**LOC100802385 – Senescence domain-containing protein, Glycine max**

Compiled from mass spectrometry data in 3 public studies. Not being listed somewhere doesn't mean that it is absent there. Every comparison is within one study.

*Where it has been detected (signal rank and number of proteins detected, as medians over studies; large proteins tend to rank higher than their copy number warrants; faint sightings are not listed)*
seed; rank 1100 of 3500 (1 study)
alternative protein food; rank 1300 of 4300 (1 study)
radicle; rank 1700 of 3100 (1 study)

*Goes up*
radicles of germinating soybean seeds; 50 mM CaCl2 vs water: 2.3× (n=3)